**Polr3c (DNA-directed RNA polymerase III subunit RPC3) in Mus musculus [Q9D483]**

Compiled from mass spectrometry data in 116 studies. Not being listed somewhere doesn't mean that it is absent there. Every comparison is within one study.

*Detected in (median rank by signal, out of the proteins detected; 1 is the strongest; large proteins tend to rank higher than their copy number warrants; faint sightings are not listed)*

- spermatocytes | #1600 of 7000 (1 study)
- fetal liver HSPCs | #1500 of 3800 (1 study)
- activated CD4+ T cells | #1600 of 4600 (2 studies, 1400 to 1900)
- spermatogonia | #2200 of 5900 (2 studies)
- naive CD4+ T cells | #1900 of 4200 (2 studies, 1700 to 2000)
- B16-F10 cells | #2800 of 7400 (1 study)
- immortalized macrophages | #2300 of 4900 (1 study)
- embryo head | #2900 of 7400 (1 study)
- embryo | #2600 of 5700 (1 study)
- lymph node T cells | #2900 of 7000 (1 study)
- B cells | #2900 of 6800 (2 studies, 2200 to 3600)
- jejunum | #3100 of 7600 (2 studies, 2100 to 4100)
- head | #2700 of 5800 (1 study)
- MH22a cells | #2900 of 6300 (1 study)
- ovary | #3300 of 7900 (1 study)
- round spermatids | #3100 of 7000 (1 study)
- Th17 cells | #2900 of 6000 (1 study)
- blood progenitor cells | #3400 of 8300 (1 study)
- mIMCD3 cells | #2800 of 5400 (1 study)
- ML-1 cells | #3300 of 7000 (1 study)
- immortalized bone marrow-derived macrophages | #2900 of 5400 (2 studies, 2300 to 3500)
- pluripotent stem cells | #3300 of 7000 (1 study)
- embryonic stem cells | #3300 of 6600 (10 studies, middle half 3000 to 3900)
- testis | #3900 of 8900 (2 studies, 3500 to 4200)
- somites | #3600 of 7500 (1 study)
- CGR8 cells | #3300 of 6000 (1 study)
- primary myoblasts | #3300 of 6000 (1 study)
- activated B cells | #3800 of 7800 (2 studies, 3400 to 4200)
- anterior presomitic mesoderm | #3800 of 7500 (1 study)
- retinal progenitor cells | #3000 of 4700 (1 study)
- microglia | #3700 of 7200 (4 studies, 710 to 4400)
- naive CD8+ T cells | #2900 of 4300 (1 study)
- T cells | #3800 of 7400 (1 study)
- NIH-3T3 cells | #3700 of 6800 (1 study)
- BMA3.1A7 cells | #3300 of 5500 (1 study)
- hepatoma cells | #4200 of 8600 (1 study)
- posterior presomitic mesoderm | #3800 of 7400 (1 study)
- CD8+ T cells | #3700 of 6800 (9 studies, middle half 3400 to 4100)
- gastruloids | #3200 of 5000 (1 study)
- BV-2 cells | #3600 of 6200 (3 studies, 3100 to 4600)
- iKras PDAC cells | #3300 of 5100 (1 study)
- spleen B cells | #3500 of 5900 (2 studies, 3400 to 3600)
- Hepa 1-6 cells | #3600 of 6100 (2 studies, 3000 to 4300)
- CD4+ T cells | #3900 of 7100 (5 studies, 3400 to 4100)
- Th2 cells | #4000 of 7200 (2 studies, 3800 to 4300)
- RAW264.7 cells | #3800 of 6200 (1 study)
- MutuDC cells | #3500 of 5200 (1 study)
- cardiac outflow tract | #3900 of 6200 (1 study)
- embryonic fibroblasts | #4400 of 8000 (4 studies, 3500 to 5900)
- liver | #4200 of 7100 (5 studies, 960 to 7200)
- glomeruli | #5000 of 9700 (1 study)
- thymus | #4500 of 8000 (1 study)
- colon epithelial cells | #4500 of 7700 (1 study)
- retina | #4300 of 7300 (3 studies, 4100 to 5200)
- J774A.1 cells | #3900 of 5900 (1 study)
- IMG microglial cells | #4700 of 8100 (1 study)
- hematopoietic progenitor cells | #4300 of 6600 (1 study)
- γδT17 cells | #4100 of 6100 (1 study)
- NSC-34 cells | #4200 of 6300 (1 study)
- E0771 cells | #4200 of 6000 (1 study)
- cytotoxic T cells | #4400 of 6700 (4 studies, 4000 to 4500)
- lung | #4500 of 6600 (3 studies, 2900 to 6200)
- N9 microglia | #4400 of 6300 (1 study)
- spinal cord stem cell cultures | #4900 of 7700 (1 study)
- kidney | #5300 of 8700 (2 studies, 4000 to 6600)
- bone marrow-derived macrophages | #5100 of 8000 (2 studies, 5000 to 5200)
- spinal cord macrophages | #5200 of 8400 (1 study)
- Neuro-2a cells | #4900 of 7200 (2 studies, 4800 to 5000)
- spleen | #5300 of 8300 (5 studies, 4600 to 5600)
- thoracic aorta | #5200 of 7900 (1 study)
- MIN6 cells | #5500 of 8300 (1 study)
- hippocampus | #5900 of 8400 (1 study)
- brain | #7300 of 11000 (1 study)

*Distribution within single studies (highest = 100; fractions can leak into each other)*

- microglia 100, BV-2 cells 54, cultured microglia 12
- fractions of 4T1 cells: blebbisomes 100, large extracellular vesicles 39, 2800 g pellet 32, small extracellular vesicles 24

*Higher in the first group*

- day 3 vs day 0 of reprogramming, wild-type [mouse embryonic fibroblasts and early iPSC colonies during reprogramming with Yamanaka factors]: 1.8-fold (n=3)
- day 3 vs day 0 of reprogramming, CYLD-deficient [mouse embryonic fibroblasts and early iPSC colonies during reprogramming with Yamanaka factors]: 1.7-fold (n=3)
- LPS (24 h) vs untreated, in MARCKS knockout cells [immortalized mouse macrophages with CRISPR MARCKS knockout]: 1.5-fold (n=3)

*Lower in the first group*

- Pam3CSK4 (100 ng/mL, 6 h) vs untreated [immortalized bone-marrow-derived macrophages from mice]: 1.9-fold (n=3)
- Mycobacterium tuberculosis infection (MOI 5, 24 h) vs uninfected [J774.2 mouse macrophage cells]: 3.7-fold (n=3)
- 4 weeks vs 1 week of age [kidney of C57BL/6J mice]: 1.7-fold (n=10)
- ethanol vs untreated, in Bbs4 knockout cells [mouse kidney medullary (KM) cells]: quantified only in Bbs4 KO untreated (n=3)
- IgE and IL-4 vs untreated [cultured primary mouse mast cells]: 1.5-fold (n=4)
- IL-4 and IL-33 vs untreated [cultured primary mouse mast cells]: 2.1-fold (n=4)
- IgE, IL-4 and IL-33 vs untreated [cultured primary mouse mast cells]: 2.2-fold (n=4)
- early diplotene vs late pachytene spermatocytes [sorted male germ cells from mouse testis]: 1.6-fold (n=3)

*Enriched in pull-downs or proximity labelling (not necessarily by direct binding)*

- 10 µM sterculic acid vs vehicle, both after 100 ng/mL LPS for 24 h [streptavidin pull-downs of biotin-tetrazine clicked proteins from mouse DC2.4 dendritic cells]: quantified only in sterculic acid + LPS (n=3)

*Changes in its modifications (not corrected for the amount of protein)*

- S204 phosphorylation (Q9D483): JAK2 V617F vs wild-type JAK2, both untreated [mouse Ba/F3 pro-B cells expressing JAK2]: 2-fold lower (n=4)
- S204 phosphorylation (Q9D483): pilocarpine-induced status epilepticus vs mock treatment, both 4 h after, diazepam given to both [hippocampus of adult male C57BL/6N mice]: 1.3-fold higher (n=4)
- T210 phosphorylation (Q9D483): pilocarpine-induced status epilepticus vs mock treatment, both 4 h after, diazepam given to both [hippocampus of adult male C57BL/6N mice]: 2-fold higher (n=4)
- T210 phosphorylation (Q9D483): pilocarpine-induced status epilepticus vs mock treatment, both 24 h after, diazepam given to both [hippocampus of adult male C57BL/6N mice]: 1.9-fold higher (n=4)